Kank3 (KN motif and ankyrin repeat domain-containing protein 3), Mus musculus

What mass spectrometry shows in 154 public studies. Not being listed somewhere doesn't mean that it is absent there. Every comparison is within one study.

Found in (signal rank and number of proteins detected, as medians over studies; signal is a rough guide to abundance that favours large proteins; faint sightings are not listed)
* glomerular endothelial cells	no. 210 of 4000 (1 study)
* liver endothelial cells	no. 480 of 4100 (1 study)
* glomeruli	no. 760 of 9700 (1 study)
* kidney glomerulus	no. 790 of 8800 (1 study)
* liver sinusoidal endothelial cells	no. 1000 of 6500 (1 study)
* lung	no. 1200 of 5700 (19 studies, middle half 740 to 1400)
* brain endothelial cells	no. 960 of 3700 (6 studies, 300 to 2100)
* orthotopic ovarian tumor	no. 510 of 930 (1 study)
* gonadal adipose tissue	no. 1400 of 6400 (1 study)
* heart endothelial cells	no. 530 of 820 (1 study)
* cerebral microvessels	no. 900 of 2300 (1 study)
* visceral adipose tissue	no. 1600 of 6300 (2 studies, 900 to 2300)
* subcutaneous adipose tissue	no. 1600 of 6200 (2 studies, 1100 to 2100)
* olfactory bulb	no. 1300 of 3600 (1 study)
* glomerulus	no. 1400 of 4200 (5 studies, 470 to 1800)
* heart left ventricle	no. 1500 of 5000 (3 studies, 1400 to 2100)
* bEnd.3 cells	no. 1600 of 5300 (2 studies)
* forebrain	no. 2000 of 7600 (1 study)
* subcutaneous white adipose tissue	no. 1900 of 7100 (2 studies, 1300 to 2600)
* lung tumor	no. 1700 of 5500 (1 study)
* diaphragm	no. 2000 of 6100 (1 study)
* brown adipose tissue	no. 1900 of 4700 (7 studies, 1300 to 2300)
* right ventricle	no. 2000 of 4900 (3 studies, 1800 to 2200)
* heart	no. 1900 of 4400 (22 studies, middle half 1400 to 2700)
* left ventricle	no. 2000 of 4800 (5 studies, 1600 to 2700)
* adipose tissue	no. 2400 of 6500 (1 study)
* right atrium	no. 2200 of 5500 (2 studies, 2200 to 2300)
* epididymal white adipose tissue	no. 2400 of 6200 (3 studies, 2100 to 2800)
* spleen	no. 2700 of 8100 (7 studies, 1400 to 5300)
* left atrium	no. 2300 of 5300 (2 studies, 2200 to 2300)
* cardiomyocytes	no. 2400 of 5800 (2 studies, 2200 to 2600)
* cortical GFP-negative cells	no. 2300 of 4700 (1 study)
* gonadal white adipocytes	no. 3000 of 7600 (1 study)
* soleus muscle	no. 2500 of 4900 (4 studies, 1900 to 3300)
* kidney	no. 3000 of 6300 (12 studies, middle half 2600 to 3900)
* skeletal muscle	no. 2800 of 5100 (4 studies, 1800 to 4700)
* ovary	no. 3300 of 6900 (2 studies)
* NIH-3T3 cells	no. 3100 of 5700 (1 study)
* retina	no. 3800 of 7700 (1 study)
* kidney tubules	no. 3400 of 6100 (2 studies, 3100 to 3700)
* microglia	no. 4200 of 8500 (2 studies, 3300 to 5100)
* podocytes	no. 3900 of 7400 (1 study)
* small intestine	no. 3400 of 5200 (1 study)
* embryonic stem cells	no. 3800 of 6500 (4 studies, 2300 to 4900)
* cerebral cortex	no. 4200 of 7500 (2 studies, 3500 to 5000)
* astrocytes	no. 3900 of 6200 (1 study)
* liver	no. 4000 of 6400 (18 studies, middle half 3300 to 4800)
* IMG microglial cells	no. 4600 of 8300 (1 study)
* round spermatids	no. 4400 of 7000 (1 study)
* embryonic fibroblasts	no. 4500 of 6900 (1 study)
* large intestine	no. 4700 of 7300 (1 study)
* sciatic nerve	no. 4700 of 7200 (2 studies, 4500 to 4800)
* stomach	no. 4700 of 7100 (1 study)
* brain	no. 4800 of 7600 (5 studies, 2700 to 5600)
* testis	no. 4800 of 7200 (5 studies, 3000 to 7400)
* CD8+ T cells	no. 5000 of 7700 (1 study)
* pancreatic islets	no. 4700 of 7000 (2 studies, 3600 to 5800)
* spinal cord macrophages	no. 5200 of 8400 (1 study)
* hippocampus	no. 5100 of 8000 (2 studies, 5000 to 5300)
* spermatogonia	no. 5000 of 7300 (1 study)
* striatum	no. 5600 of 8800 (1 study)
* thalamus	no. 6000 of 8800 (1 study)
* colon	no. 6100 of 8800 (1 study)

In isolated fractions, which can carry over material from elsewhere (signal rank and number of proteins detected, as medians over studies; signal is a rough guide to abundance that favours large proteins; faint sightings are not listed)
* brain microvessels, microvascular fragments	no. 780 of 9100 (1 study)
* lung, nuclear extract	no. 1100 of 7400 (1 study)
* small intestinal epithelial cells, cytosol	no. 1100 of 4900 (1 study)
* heart left ventricle, soluble fraction	no. 1400 of 5500 (1 study)

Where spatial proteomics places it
* actin cytoskeleton	E14TG2a cells

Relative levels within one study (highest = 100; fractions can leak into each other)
* glomerular endothelial cells 100, mesangial cells 1
* kidney 100, liver 43, brain 24
* kidney 100, liver 58, brain 55
* lung 100, subcutaneous white adipose tissue 61, gonadal adipose tissue 57, heart 48, down to bone marrow 7

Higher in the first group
* mouse E14Tg2a embryonic stem cells; 2iL to serum/LIF for 3 days vs 2iL: quantified only in SL day 3 (n=3)
* immortalized adult-derived mouse microglial (IMG) cells; interleukin-4 (24 h) vs untreated, in wild type cells: 1.8-fold (n=3)
* immortalized adult-derived mouse microglial (IMG) cells; LPS (24 h) vs untreated, in wild type cells: 4.9-fold (n=3)
* immortalized adult-derived mouse microglial (IMG) cells; LPS (24 h) vs untreated, in Kdm5b knockout cells: 2.8-fold (n=3)
* kidney of adult male C57Bl6 mice; 30% caloric restriction vs ad libitum feeding, both with vehicle: quantified only in restriction + vehicle (n=5)
* mouse kidney medullary (KM) cells; ethanol vs untreated, in Bbs4 knockout cells: quantified only in Bbs4 KO EtOH (n=3)
* pancreatic islets of female mice; beta-cell Vps41 knockout vs floxed control: 1.7-fold (n=3)

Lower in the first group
* epididymal visceral white adipose tissue of mice; 4 weeks high-fat diet then 4 weeks chow vs 8 weeks regular chow: 4.4-fold (n=5)
* medium conditioned for 24 h by gonadal white adipose tissue adipocytes from high-fat-diet-fed mice; medium from Atg7 knockout adipocytes vs medium from wild type adipocytes, both on high-fat diet: 3.3-fold (n=4)
* heart tissue of mice; heterozygous Chchd10 mutant knock-in vs wild type: 1.4-fold (n=4)
* NP-40 soluble fraction of left ventricles of 14-17 week old mice; Rbm20 R636Q knock-in vs wild type: 1.3-fold (n=6)
* lung tissue of mice; bleomycin-induced fibrosis at day 28 vs healthy day 0: 1.5-fold (n=4)
* lung tissue of mice; bleomycin vs saline, in Vcan heterozygous mice: 2.5-fold (n=3)
* lung of adult C57BL/6J mice; bleomycin (21 days) vs PBS, in wild type: 1.5-fold (n=3)
* primary hepatocytes isolated from liver of adult male C57BL/6NTac mice and 2D-cultured vs liver of adult male C57BL/6NTac mice; 24 h 2D culture of primary hepatocytes vs whole liver: 6-fold (n=8)
* testes of adult mice; Mov10l1 conditional knockout vs littermate control: 2.8-fold (n=5)

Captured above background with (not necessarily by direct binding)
* biotinylated proteins captured from hippocampal CA1 pyramidal neurons of mice; Homer1 intrabody-TurboID vs control TurboID: 3.8-fold (n=4)

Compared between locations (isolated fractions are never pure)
* Mus musculus; isolated brain endothelial cells vs full brain tissue: 39-fold higher (n=4)
* Mus musculus; GFP-positive interneurons vs GFP-negative cells, both sham: 2.1-fold lower (n=6)
* Mus musculus; kidney vs brain: 4.1-fold higher (n=2)
* Mus musculus; kidney vs brain: 1.8-fold higher (n=2)
* Mus musculus nuclear extract; kidney vs liver, ZT4: 1.9-fold higher (n=3)
* Mus musculus nuclear extract; kidney vs liver, ZT7: 1.6-fold higher (n=3)
* heart tissue of mice; left atrium vs left ventricle: 1.8-fold lower (n=3)
* Mus musculus; liver vs brain: 1.8-fold higher (n=2)
* Mus musculus nuclear extract; lung vs liver, ZT7: 6.8-fold higher (n=3)
* Mus musculus nuclear extract; lung vs liver, ZT10: 16-fold higher (n=3)
* Mus musculus; mesangial cells vs endothelial cells: 1000-fold lower (n=5)
* Mus musculus; podocytes vs endothelial cells: 910-fold lower (n=5)

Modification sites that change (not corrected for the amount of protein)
* S166 and/or S167 phosphorylation (Q9Z1P7): mouse embryonic stem cells (E14TG2a) differentiated towards epiblast-like cells; 72 h of epiblast-like cell induction vs untreated: 4.5-fold lower (n=4)